## HPV16 E6 interactome in human normal oral keratinocytes treated with anisomelic acid plus MG132

Normal human oral keratinocytes expressing HPV16 E6 were treated with anisomelic acid together with the proteasome inhibitor MG132, or left untreated, and E6 was immunoprecipitated to compare its binding partners. Anisomelic acid has been reported to lower E6 protein levels. MG132 blocks proteasomal degradation, so adding it tests whether the drug's effect on E6 works through the proteasome.

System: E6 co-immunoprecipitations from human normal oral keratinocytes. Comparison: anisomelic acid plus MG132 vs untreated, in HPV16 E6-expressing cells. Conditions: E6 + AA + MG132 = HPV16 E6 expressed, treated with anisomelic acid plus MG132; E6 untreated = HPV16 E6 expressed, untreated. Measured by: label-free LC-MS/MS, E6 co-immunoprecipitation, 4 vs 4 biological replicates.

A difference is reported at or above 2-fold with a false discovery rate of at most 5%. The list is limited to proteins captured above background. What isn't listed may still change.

Of 1063 proteins compared, none was higher and 2 lower in “E6 + AA + MG132” than in “E6 untreated”.

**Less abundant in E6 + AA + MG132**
H1-1, Histone H1.1 [Q02539] — 2.9x, 4/4 agree, q=0.01
H1-3, Histone H1.3 [P16402] — 2x, 4/4 agree, q=0.01

Two linker histones, H1.1 and H1.3, are lower in pull-downs from the co-treated cells. Linker histones bind chromatin and frequently co-purify nonspecifically in nuclear pull-downs, so their loss may reflect reduced recovery of chromatin with E6 rather than loss of a direct partner.